# Small molecules identified in NIST homogenized human fecal reference materials by positive-mode LC-MS/MS

These are research-grade human stool reference materials from a national standards body. Each is made by homogenizing feces from donors on either a vegan or an omnivore diet, and each is supplied freeze-dried or as an aqueous suspension. Extracts were run on reversed-phase liquid chromatography with tandem mass spectrometry in positive-ion mode. Compounds were named by matching their fragment spectra to public spectral libraries.

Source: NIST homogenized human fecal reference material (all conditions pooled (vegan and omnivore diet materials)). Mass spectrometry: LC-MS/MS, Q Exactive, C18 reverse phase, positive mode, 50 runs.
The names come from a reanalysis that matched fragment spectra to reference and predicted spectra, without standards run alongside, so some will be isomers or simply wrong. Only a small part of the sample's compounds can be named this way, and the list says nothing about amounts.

{"compound": "Glutamic acid", "runs found in": "50/50"}
{"compound": "Piperine", "runs found in": "50/50"}
{"compound": "Tetrahydroharman-3-carboxylic acid", "runs found in": "50/50"}
{"compound": "Glycyl-phenylalanine", "runs found in": "48/50"}
{"compound": "Trihydroxycholestanoic acid", "runs found in": "45/50"}
{"compound": "Pantothenic acid", "runs found in": "42/50"}
{"compound": "Tyrosyl-proline", "runs found in": "40/50"}
{"compound": "Valylproline", "runs found in": "38/50"}
{"compound": "Pipernonaline", "runs found in": "33/50"}
{"compound": "12-Ketolithocholic acid", "runs found in": "31/50"}
{"compound": "Asparaginyl-phenylalanine", "runs found in": "28/50"}
{"compound": "Cholic acid", "runs found in": "27/50"}
{"compound": "Urocanic acid", "runs found in": "27/50"}
{"compound": "Enterolactone", "runs found in": "26/50"}
{"compound": "Lumichrome", "runs found in": "26/50"}
{"compound": "Piperanine", "runs found in": "26/50"}
{"compound": "Piperylin", "runs found in": "26/50"}
{"compound": "Hypaphorine", "runs found in": "24/50"}
{"compound": "Glycyl-Valine", "runs found in": "22/50"}
{"compound": "Valylphenylalanine", "runs found in": "22/50"}
{"compound": "Tyrosine", "runs found in": "21/50"}
{"compound": "Tetrahydropiperine", "runs found in": "20/50"}
{"compound": "Jasmonic acid", "runs found in": "19/50"}
{"compound": "N-Acetylmuramic acid", "runs found in": "19/50"}
{"compound": "Piperolein B", "runs found in": "19/50"}
{"compound": "Riboflavin", "runs found in": "17/50"}
{"compound": "Phenylalanylvaline", "runs found in": "16/50"}
{"compound": "Citrulline", "runs found in": "14/50"}
{"compound": "Glu-Tyr", "runs found in": "13/50"}
{"compound": "Arginine", "runs found in": "10/50"}
{"compound": "Lithocholic acid", "runs found in": "9/50"}
{"compound": "Thr-Phe", "runs found in": "8/50"}
{"compound": "Piperlonguminine", "runs found in": "7/50"}
{"compound": "Sinapine", "runs found in": "7/50"}
{"compound": "Met-Phe", "runs found in": "6/50"}
{"compound": "N,N'-Diacetylcadaverine", "runs found in": "6/50"}
{"compound": "Pellitorine", "runs found in": "6/50"}
{"compound": "Tyr-Tyr", "runs found in": "5/50"}
{"compound": "Met-Val", "runs found in": "3/50"}

Black pepper alkaloids recur throughout the list, led by piperine and including piperanine, pipernonaline, tetrahydropiperine and pellitorine, which reflects pepper in the donors' diet. Gut microbial activity shows up in secondary bile acids such as 12-ketolithocholic and lithocholic acid, in the lignan metabolite enterolactone and in the cell-wall sugar N-acetylmuramic acid, alongside many short dipeptides. The run counts come from repeated analyses of four pooled homogenates, so they do not reflect variation between individuals. Names from library matching are putative, and isomers such as dipeptides with the residues in reverse order cannot reliably be told apart.